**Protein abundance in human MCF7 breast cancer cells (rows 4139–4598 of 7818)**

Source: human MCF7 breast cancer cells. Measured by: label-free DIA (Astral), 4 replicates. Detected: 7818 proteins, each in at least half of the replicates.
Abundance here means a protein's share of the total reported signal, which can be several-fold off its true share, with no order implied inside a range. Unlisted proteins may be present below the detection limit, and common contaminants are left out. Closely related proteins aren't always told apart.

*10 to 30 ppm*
Symbol,Protein
ABCG2,Broad substrate specificity ATP-binding cassette transporter ABCG2
ABRAXAS1,BRCA1-A complex subunit Abraxas 1
ACADS,"Short-chain specific acyl-CoA dehydrogenase, mitochondrial"
ADD3,Gamma-adducin
AFF4,AF4/FMR2 family member 4
AIDA,"Axin interactor, dorsalization-associated protein"
ALG9,"Alpha-1,2-mannosyltransferase ALG9"
ANAPC10,Anaphase-promoting complex subunit 10
ANAPC4,Anaphase-promoting complex subunit 4
AP2B1,AP-2 complex subunit beta
AP4E1,AP-4 complex subunit epsilon-1
APC,Adenomatous polyposis coli protein
APOO,MICOS complex subunit MIC26
ARAP1,"Arf-GAP with Rho-GAP domain, ANK repeat and PH domain-containing protein 1"
ARFGAP3,ADP-ribosylation factor GTPase-activating protein 3
ARHGEF2,Rho guanine nucleotide exchange factor 2
ARHGEF28,Rho guanine nucleotide exchange factor 28
ARMC9,LisH domain-containing protein ARMC9
ARRDC1,Arrestin domain-containing protein 1
ASH2L,Set1/Ash2 histone methyltransferase complex subunit ASH2
ASPSCR1,Tether containing UBX domain for GLUT4
ATF7IP,Activating transcription factor 7-interacting protein 1
ATP2B2,Plasma membrane calcium-transporting ATPase 2
ATPAF1,ATP synthase mitochondrial F1 complex assembly factor 1
AURKAIP1,Small ribosomal subunit protein mS38
B3GALT6,"Beta-1,3-galactosyltransferase 6"
B4GAT1,"Beta-1,4-glucuronyltransferase 1"
BAD,Bcl2-associated agonist of cell death
BCL9L,B-cell CLL/lymphoma 9-like protein
BCR,Breakpoint cluster region protein
BLOC1S4,Biogenesis of lysosome-related organelles complex 1 subunit 4
BORCS6,BLOC-1-related complex subunit 6
BRD9,Bromodomain-containing protein 9
BTRC/FBXW11,F-box/WD repeat-containing protein 1A
C1orf122,Uncharacterized protein C1orf122
C2CD5,C2 domain-containing protein 5
C2orf69,Mitochondrial protein C2orf69
CAMLG,Guided entry of tail-anchored proteins factor CAMLG
CAMSAP2,Calmodulin-regulated spectrin-associated protein 2
CAMSAP3,Calmodulin-regulated spectrin-associated protein 3
CARD19,Caspase recruitment domain-containing protein 19
CARMIL2,"Capping protein, Arp2/3 and myosin-I linker protein 2"
CASC3,Protein CASC3
CBR4,3-oxoacyl-[acyl-carrier-protein] reductase
CCDC134,Coiled-coil domain-containing protein 134
CCND1,G1/S-specific cyclin-D1
CCNH,Cyclin-H
CDC37L1,Hsp90 co-chaperone Cdc37-like 1
CDC42BPG,Serine/threonine-protein kinase MRCK gamma
CDCA5,Sororin
CDK6,Cyclin-dependent kinase 6
CDKAL1,Threonylcarbamoyladenosine tRNA methylthiotransferase
CENPA,Histone H3-like centromeric protein A
CEP170,Centrosomal protein of 170 kDa
CEPT1,Choline/ethanolaminephosphotransferase 1
CERS5,Ceramide synthase 5
CERS6,Ceramide synthase 6
CETN3,Centrin-3
CHDH,"Choline dehydrogenase, mitochondrial"
CHKA,Choline kinase alpha
CHST14,Carbohydrate sulfotransferase 14
CHTF18,Chromosome transmission fidelity protein 18 homolog
CHUK,Inhibitor of nuclear factor kappa-B kinase subunit alpha
CKAP2,Cytoskeleton-associated protein 2
CNOT4,CCR4-NOT transcription complex subunit 4
CNOT9,CCR4-NOT transcription complex subunit 9
COMMD1,COMM domain-containing protein 1
COMMD5,COMM domain-containing protein 5
CORO2A,Coronin-2A
COX11,"Cytochrome c oxidase assembly protein COX11, mitochondrial"
CPPED1,Serine/threonine-protein phosphatase CPPED1
CPSF4,Cleavage and polyadenylation specificity factor subunit 4
CPTP,Ceramide-1-phosphate transfer protein
CRACR2A,EF-hand calcium-binding domain-containing protein 4B
CRIPT,Cysteine-rich PDZ-binding protein
CRLF3,Cytokine receptor-like factor 3
CTDP1,RNA polymerase II subunit A C-terminal domain phosphatase
CTDSPL2,CTD small phosphatase-like protein 2
CTNNAL1,Alpha-catulin
CTSL,Procathepsin L
CUSTOS,Protein CUSTOS
CUTC,Copper homeostasis protein cutC homolog
CYP20A1,Cytochrome P450 20A1
DAAM1,Disheveled-associated activator of morphogenesis 1
DBNL,Drebrin-like protein
DCLK1,Serine/threonine-protein kinase DCLK1
DCP1A,mRNA-decapping enzyme 1A
DCTD,Deoxycytidylate deaminase
DDAH1,"N(G),N(G)-dimethylarginine dimethylaminohydrolase 1"
DDR1,Epithelial discoidin domain-containing receptor 1
DDX43,Probable ATP-dependent RNA helicase DDX43
DDX49,Probable ATP-dependent RNA helicase DDX49
DDX55,ATP-dependent RNA helicase DDX55
DECR2,"Peroxisomal 2,4-dienoyl-CoA reductase [(3E)-enoyl-CoA-producing]"
DENND4C,DENN domain-containing protein 4C
DERL2,Derlin-2
DES,Desmin
DFFB,DNA fragmentation factor subunit beta
DGAT1,Diacylglycerol O-acyltransferase 1
DGKZ,Diacylglycerol kinase zeta
DHX33,ATP-dependent RNA helicase DHX33
DHX57,Putative ATP-dependent RNA helicase DHX57
DIAPH2,Protein diaphanous homolog 2
DLGAP5,Disks large-associated protein 5
DNAJC15,DnaJ homolog subfamily C member 15
DNAJC17,DnaJ homolog subfamily C member 17
DNM1,Dynamin-1
DNMBP,Dynamin-binding protein
DOLK,Dolichol kinase
DPCD,Protein DPCD
DPH1,2-(3-amino-3-carboxypropyl)histidine synthase subunit 1
DTNBP1,Dysbindin
DTX3L,E3 ubiquitin-protein ligase DTX3L
DUS1L,tRNA-dihydrouridine(16/17) synthase [NAD(P)(+)]-like
DUS2,tRNA-dihydrouridine(20) synthase [NAD(P)+]-like
DYRK1A,Dual specificity tyrosine-phosphorylation-regulated kinase 1A
ECD,Protein ecdysoneless homolog
EEIG1,Early estrogen-induced gene 1 protein
EHBP1,EH domain-binding protein 1
ELMO3,Engulfment and cell motility protein 3
ELP4,Elongator complex protein 4
ENPP4,Bis(5'-adenosyl)-triphosphatase ENPP4
ENTPD2,Ectonucleoside triphosphate diphosphohydrolase 2
EP300,Histone acetyltransferase p300
ERC1,ELKS/Rab6-interacting/CAST family member 1
ERCC2,General transcription and DNA repair factor IIH helicase subunit XPD
ERLEC1,Endoplasmic reticulum lectin 1
ESR1,Estrogen receptor
ETNK1,Ethanolamine kinase 1
EVL,Ena/VASP-like protein
EXOSC5,Exosome complex component RRP46
FAM111B,Serine protease FAM111B
FAM114A1,Protein NOXP20
FAM174A,Membrane protein FAM174A
FARS2,"Phenylalanine--tRNA ligase, mitochondrial"
FASTKD5,"FAST kinase domain-containing protein 5, mitochondrial"
FBXO45,F-box/SPRY domain-containing protein 1
FHOD1,FH1/FH2 domain-containing protein 1
FNBP4,Formin-binding protein 4
FOXP4,Forkhead box protein P4
FRG1,Protein FRG1
FRYL,Protein furry homolog-like
FSD1,Fibronectin type III and SPRY domain-containing protein 1
FTL,Ferritin light chain
GALNT12,Polypeptide N-acetylgalactosaminyltransferase 12
GALNT2,Polypeptide N-acetylgalactosaminyltransferase 2
GCAT,"2-amino-3-ketobutyrate coenzyme A ligase, mitochondrial"
GDAP1,Ganglioside-induced differentiation-associated protein 1
GEMIN6,Gem-associated protein 6
GGA3,ADP-ribosylation factor-binding protein GGA3
GINS1,DNA replication complex GINS protein PSF1
GINS2,DNA replication complex GINS protein PSF2
GINS3,DNA replication complex GINS protein PSF3
GLUL,Glutamine synthetase
GNA14,Guanine nucleotide-binding protein subunit alpha-14
GSKIP,GSK3B-interacting protein
GTPBP1,GTP-binding protein 1
H6PD,GDH/6PGL endoplasmic bifunctional protein
HAUS4,HAUS augmin-like complex subunit 4
HEATR5B,HEAT repeat-containing protein 5B
HERC1,Probable E3 ubiquitin-protein ligase HERC1
HIF1AN,Hypoxia-inducible factor 1-alpha inhibitor
HLCS,Biotin--protein ligase
HMGN5,High mobility group nucleosome-binding domain-containing protein 5
HOMER3,Homer protein homolog 3
HSD17B8,(3R)-3-hydroxyacyl-CoA dehydrogenase
HSPA2,Heat shock-related 70 kDa protein 2
HSPB8,Heat shock protein beta-8
IFT25,Intraflagellar transport protein 25 homolog
IKBIP,Inhibitor of nuclear factor kappa-B kinase-interacting protein
INTS1,Integrator complex subunit 1
INTS11,Integrator complex subunit 11
INTS14,Integrator complex subunit 14
INTS2,Integrator complex subunit 2
INTS5,Integrator complex subunit 5
INTS7,Integrator complex subunit 7
INTS8,Integrator complex subunit 8
IPO13,Importin-13
IRF2,Interferon regulatory factor 2
ITCH,E3 ubiquitin-protein ligase Itchy homolog
ITGAV,Integrin alpha-V
IVNS1ABP,Influenza virus NS1A-binding protein
JPH1,Junctophilin-1
JUNB,Transcription factor JunB
KATNB1,Katanin p80 WD40 repeat-containing subunit B1
KHDC4,KH homology domain-containing protein 4
KHNYN,Protein KHNYN
KIAA1143,Uncharacterized protein KIAA1143
KIDINS220,Kinase D-interacting substrate of 220 kDa
KIF13B,Kinesin-like protein KIF13B
KIF1C,Kinesin-like protein KIF1C
KYAT3,Kynurenine--oxoglutarate transaminase 3
L1CAM,Neural cell adhesion molecule L1
LAMB1,Laminin subunit beta-1
LAMB2,Laminin subunit beta-2
LDAF1,Lipid droplet assembly factor 1
LLGL1,Lethal(2) giant larvae protein homolog 1
LRRC58,Leucine-rich repeat-containing protein 58
LRRC8E,Volume-regulated anion channel subunit LRRC8E
LRRK1,Leucine-rich repeat serine/threonine-protein kinase 1
LUZP1,Leucine zipper protein 1
LYN,Tyrosine-protein kinase Lyn
LYPLAL1,Lysophospholipase-like protein 1
LYRM2,LYR motif-containing protein 2
LZTS2,Leucine zipper putative tumor suppressor 2
MAN1A2,"Mannosyl-oligosaccharide 1,2-alpha-mannosidase IB"
MANBAL,Protein MANBAL
MAP1S,Microtubule-associated protein 1S
MAP3K7,Mitogen-activated protein kinase kinase kinase 7
MAPKAPK3,MAP kinase-activated protein kinase 3
MED12,Mediator of RNA polymerase II transcription subunit 12
MED14,Mediator of RNA polymerase II transcription subunit 14
MED16,Mediator of RNA polymerase II transcription subunit 16
MED8,Mediator of RNA polymerase II transcription subunit 8
MEN1,Menin
MGAT1,"Alpha-1,3-mannosyl-glycoprotein 2-beta-N-acetylglucosaminyltransferase"
MGAT2,"Alpha-1,6-mannosyl-glycoprotein 2-beta-N-acetylglucosaminyltransferase"
MGLL,Monoglyceride lipase
MINDY3,Ubiquitin carboxyl-terminal hydrolase MINDY-3
MINPP1,Multiple inositol polyphosphate phosphatase 1
MIS18A,Protein Mis18-alpha
MISP3,Uncharacterized protein MISP3
MLLT1,Protein ENL
MLST8,Target of rapamycin complex subunit LST8
MOCS2,Molybdopterin synthase catalytic subunit
MORF4L1,Mortality factor 4-like protein 1
MPHOSPH8,M-phase phosphoprotein 8
MPRIP,Myosin phosphatase Rho-interacting protein
MRFAP1,MORF4 family-associated protein 1
MRM1,"rRNA methyltransferase 1, mitochondrial"
MRPL35,Large ribosomal subunit protein bL35m
MRTFB,Myocardin-related transcription factor B
MT-CO1,Cytochrome c oxidase subunit 1
MTA3,Metastasis-associated protein MTA3
MTERF3,"Transcription termination factor 3, mitochondrial"
MTFP1,Mitochondrial fission process protein 1
MTMR14,"Phosphatidylinositol-3,5-bisphosphate 3-phosphatase MTMR14"
MTR,Methionine synthase
MTRES1,Mitochondrial transcription rescue factor 1
MUC1,Mucin-1
MUC5B,Mucin-5B
MYD88,Myeloid differentiation primary response protein MyD88
MYL6B,Myosin light chain 6B
MYO5A,Unconventional myosin-Va
N4BP1,NEDD4-binding protein 1
NADSYN1,Glutamine-dependent NAD(+) synthetase
NANP,N-acylneuraminate-9-phosphatase
NAT14,Probable N-acetyltransferase 14
NBN,Nibrin
NDUFA11,NADH dehydrogenase [ubiquinone] 1 alpha subcomplex subunit 11
NDUFAF1,"Complex I intermediate-associated protein 30, mitochondrial"
NDUFAF7,"Protein arginine methyltransferase NDUFAF7, mitochondrial"
NDUFB8,"NADH dehydrogenase [ubiquinone] 1 beta subcomplex subunit 8, mitochondrial"
NEURL4,Neuralized-like protein 4
NFKB2,Nuclear factor NF-kappa-B p100 subunit
NISCH,Nischarin
NMI,N-myc-interactor
NOA1,Nitric oxide-associated protein 1
NPDC1,Neural proliferation differentiation and control protein 1
NR2C1,Nuclear receptor subfamily 2 group C member 1
NR3C1,Glucocorticoid receptor
NRCAM,Neuronal cell adhesion molecule
NSD2,Histone-lysine N-methyltransferase NSD2
NSMAF,Protein FAN
NSMCE3,Non-structural maintenance of chromosomes element 3 homolog
NSRP1,Nuclear speckle splicing regulatory protein 1
NT5C3B,7-methylguanosine phosphate-specific 5'-nucleotidase
NUDT19,Acyl-coenzyme A diphosphatase NUDT19
NUSAP1,Nucleolar and spindle-associated protein 1
OR5K1/OR5K2,Olfactory receptor 5K1
ORC6,Origin recognition complex subunit 6
OTUD4,OTU domain-containing protein 4
OTUD7B,OTU domain-containing protein 7B
PARL,"Presenilin-associated rhomboid-like protein, mitochondrial"
PARP2,Poly [ADP-ribose] polymerase 2
PATL1,Protein PAT1 homolog 1
PCCA,"Propionyl-CoA carboxylase alpha chain, mitochondrial"
PDE3B,"cGMP-inhibited 3',5'-cyclic phosphodiesterase 3B"
PDE6D,"Retinal rod rhodopsin-sensitive cGMP 3',5'-cyclic phosphodiesterase subunit delta"
PHACTR2,Phosphatase and actin regulator 2
PHACTR4,Phosphatase and actin regulator 4
PHC3,Polyhomeotic-like protein 3
PHF23,PHD finger protein 23
PHKB,Phosphorylase b kinase regulatory subunit beta
PHLDA2,Pleckstrin homology-like domain family A member 2
PHLDA3,Pleckstrin homology-like domain family A member 3
PHYH,"Phytanoyl-CoA dioxygenase, peroxisomal"
PIGX,"GPI alpha-1,4-mannosyltransferase I, stabilizing subunit"
PITPNC1,Cytoplasmic phosphatidylinositol transfer protein 1
PLBD2,Putative phospholipase B-like 2
PLCB1,"1-phosphatidylinositol 4,5-bisphosphate phosphodiesterase beta-1"
PLEKHA6,Pleckstrin homology domain-containing family A member 6
PLXNB2,Plexin-B2
POGK,Pogo transposable element with KRAB domain
POLA1,DNA polymerase alpha catalytic subunit
POLR3B,DNA-directed RNA polymerase III subunit RPC2
POP7,Ribonuclease P protein subunit p20
PPIL2,RING-type E3 ubiquitin-protein ligase PPIL2
PPM1F,Protein phosphatase 1F
PPOX,Protoporphyrinogen oxidase
PPP2CB,Serine/threonine-protein phosphatase 2A catalytic subunit beta isoform
PRKAR1B,cAMP-dependent protein kinase type I-beta regulatory subunit
PRKCA,Protein kinase C alpha type
PRPF18,Pre-mRNA-splicing factor 18
PRR36,Proline-rich protein 36
PSMG3,Proteasome assembly chaperone 3
PTK2,Focal adhesion kinase 1
PVR,Poliovirus receptor
QPCTL,Glutaminyl-peptide cyclotransferase-like protein
QRSL1,"Glutamyl-tRNA(Gln) amidotransferase subunit A, mitochondrial"
QSOX2,Sulfhydryl oxidase 2
RAB23,Ras-related protein Rab-23
RAD51C,DNA repair protein RAD51 homolog 3
RAI14,Ankycorbin
RALYL,RNA-binding Raly-like protein
RARS2,"Probable arginine--tRNA ligase, mitochondrial"
RB1CC1,RB1-inducible coiled-coil protein 1
RBM45,RNA-binding protein 45
RBSN,Rabenosyn-5
RECQL5,ATP-dependent DNA helicase Q5
RELL1,RELT-like protein 1
RFX1,MHC class II regulatory factor RFX1
RINT1,RAD50-interacting protein 1
RIOK3,Serine/threonine-protein kinase RIO3
RIOX2,Ribosomal oxygenase 2
RIPK2,Receptor-interacting serine/threonine-protein kinase 2
RMND1,Required for meiotic nuclear division protein 1 homolog
RNASEH2C,Ribonuclease H2 subunit C
RNF14,E3 ubiquitin-protein ligase RNF14
RNF25,E3 ubiquitin-protein ligase RNF25
RNGTT,mRNA-capping enzyme
RP9,Retinitis pigmentosa 9 protein
RRP8,Ribosomal RNA-processing protein 8
RSBN1L,Lysine-specific demethylase RSBN1L
RWDD4,RWD domain-containing protein 4
SAMD4B,Protein Smaug homolog 2
SAP130,Histone deacetylase complex subunit SAP130
SAP30,Histone deacetylase complex subunit SAP30
SBNO1,Protein strawberry notch homolog 1
SCAF1,"Splicing factor, arginine/serine-rich 19"
SDE2,Splicing regulator SDE2
SEPTIN10,Septin-10
SETX,Probable helicase senataxin
SEZ6L2,Seizure 6-like protein 2
SGSH,N-sulphoglucosamine sulphohydrolase
SIRT1,NAD-dependent protein deacetylase sirtuin-1
SKIC2,Superkiller complex protein 2
SLC25A20,Mitochondrial carnitine/acylcarnitine carrier protein
SLC2A10,"Solute carrier family 2, facilitated glucose transporter member 10"
SLC30A1,Proton-coupled zinc antiporter SLC30A1
SLC30A5,Proton-coupled zinc antiporter SLC30A5
SLC33A1,Acetyl-coenzyme A transporter 1
SLC35C1,GDP-fucose transporter 1
SLC38A2,Sodium-coupled neutral amino acid symporter 2
SLC39A1,Zinc transporter ZIP1
SLC52A2,"Solute carrier family 52, riboflavin transporter, member 2"
SLC67A1,Solute carrier family 67 member A1
SMAD5/SMAD1,Mothers against decapentaplegic homolog 5
SMARCA2,SWI/SNF-related matrix-associated actin-dependent regulator of chromatin subfamily A member 2
SMARCD1,SWI/SNF-related matrix-associated actin-dependent regulator of chromatin subfamily D member 1
SMC5,Structural maintenance of chromosomes protein 5
SMCHD1,Structural maintenance of chromosomes flexible hinge domain-containing protein 1
SMG9,Nonsense-mediated mRNA decay factor SMG9
SMN1,Survival motor neuron protein
SMURF1,E3 ubiquitin-protein ligase SMURF1
SMYD3,Histone-lysine N-methyltransferase SMYD3
SNAPIN,SNARE-associated protein Snapin
SNX24,Sorting nexin-24
SNX8,Sorting nexin-8
SORT1,Sortilin
SOWAHC,Ankyrin repeat domain-containing protein SOWAHC
SPAST,Spastin
SPDEF,SAM pointed domain-containing Ets transcription factor
SPG21,Maspardin
SPTSSB,Serine palmitoyltransferase small subunit B
SRCAP,Helicase SRCAP
SRFBP1,Serum response factor-binding protein 1
STARD7,"StAR-related lipid transfer protein 7, mitochondrial"
STAT5A/STAT5B,Signal transducer and activator of transcription 5A
STK11IP,Serine/threonine-protein kinase 11-interacting protein
STK4,Serine/threonine-protein kinase 4
SUDS3,Sin3 histone deacetylase corepressor complex component SDS3
SUN2,SUN domain-containing protein 2
SURF2,Surfeit locus protein 2
SVIP,Small VCP/p97-interacting protein
SYTL1,Synaptotagmin-like protein 1
TAF4,Transcription initiation factor TFIID subunit 4
TAF6,Transcription initiation factor TFIID subunit 6
TAP2,Antigen peptide transporter 2
TBC1D24,TBC1 domain family member 24
TCEAL1,Transcription elongation factor A protein-like 1
TDP2,Tyrosyl-DNA phosphodiesterase 2
TFIP11,Tuftelin-interacting protein 11
TIMELESS,Protein timeless homolog
TIMM10,Mitochondrial import inner membrane translocase subunit Tim10
TIMMDC1,"Complex I assembly factor TIMMDC1, mitochondrial"
TMC4,Voltage-gated chloride channel TMC4
TMEM223,Transmembrane protein 223
TMEM65,Transmembrane protein 65
TOP3A,DNA topoisomerase 3-alpha
TRABD,TraB domain-containing protein
TRAPPC8,Trafficking protein particle complex subunit 8
TRIM65,E3 ubiquitin-protein ligase TRIM65
TRMT10A,tRNA methyltransferase 10 homolog A
TRMT1L,tRNA (guanine(27)-N(2))-dimethyltransferase
TRPM4,Transient receptor potential cation channel subfamily M member 4
TSC22D2,TSC22 domain family protein 2
TSEN54,tRNA-splicing endonuclease subunit Sen54
TSR3,18S rRNA aminocarboxypropyltransferase
TUBGCP3,Gamma-tubulin complex component 3
TUFT1,Tuftelin
TUSC2,Tumor suppressor candidate 2
UBAC1,Ubiquitin-associated domain-containing protein 1
UBAC2,Ubiquitin-associated domain-containing protein 2
UBE2E2,Ubiquitin-conjugating enzyme E2 E2
UBE2G1,Ubiquitin-conjugating enzyme E2 G1
UBE2J1,Ubiquitin-conjugating enzyme E2 J1
UBR2,E3 ubiquitin-protein ligase UBR2
UFSP2,Ufm1-specific protease 2
UNC93B1,Protein unc-93 homolog B1
UPF3B,Regulator of nonsense transcripts 3B
URM1,Ubiquitin-related modifier 1
USP22,Ubiquitin carboxyl-terminal hydrolase 22
USP36,Ubiquitin carboxyl-terminal hydrolase 36
UXS1,UDP-glucuronic acid decarboxylase 1
VCPIP1,Deubiquitinating protein VCPIP1
VEZF1,Vascular endothelial zinc finger 1
VPS28,Vacuolar protein sorting-associated protein 28 homolog
VPS35L,VPS35 endosomal protein-sorting factor-like
VPS39,Vam6/Vps39-like protein
VPS50,Syndetin
WASHC1/WASH2P/WASH3P,WASH complex subunit 1
WBP4,WW domain-binding protein 4
WDR13,WD repeat-containing protein 13
WDR70,WD repeat-containing protein 70
WDR73,Integrator complex assembly factor WDR73
WDR74,WD repeat-containing protein 74
WIPI1,WD repeat domain phosphoinositide-interacting protein 1
WIPI2,WD repeat domain phosphoinositide-interacting protein 2
WWP1,NEDD4-like E3 ubiquitin-protein ligase WWP1
XIAP,E3 ubiquitin-protein ligase XIAP
XPO4,Exportin-4
YBX2,Y-box-binding protein 2
YEATS4,YEATS domain-containing protein 4
YIPF2,Protein YIPF2
YJU2,Splicing factor YJU2
YRDC,Threonylcarbamoyl-AMP synthase
ZC3H13,Zinc finger CCCH domain-containing protein 13
ZC3HC1,Zinc finger C3HC-type protein 1
ZFAND6,AN1-type zinc finger protein 6
ZFYVE19,Abscission/NoCut checkpoint regulator
ZNF148,Zinc finger protein 148
ZNF24,Zinc finger protein 24
ZNF330,Zinc finger protein 330
ZNF346,Zinc finger protein 346
ZNF385A,Zinc finger protein 385A
ZNF629,Zinc finger protein 629
ZNF703,Zinc finger protein 703
ZNFX1,NFX1-type zinc finger-containing protein 1
ZZEF1,Zinc finger ZZ-type and EF-hand domain-containing protein 1